Title: LOC100779224 – Endo-1,3(4)-beta-glucanase in Glycine max

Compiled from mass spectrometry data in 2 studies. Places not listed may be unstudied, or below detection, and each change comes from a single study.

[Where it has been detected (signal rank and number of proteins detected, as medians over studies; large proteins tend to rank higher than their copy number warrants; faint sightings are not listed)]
alternative protein food: no. 1800 of 4300 (1 study)
root: no. 3400 of 5500 (1 study)

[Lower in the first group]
roots including hypocotyl of 4-day-old soybean seedlings, flooding-tolerant mutant line | flooding (2 days) vs non-flooded, in mutant line | 1.7× (n=3)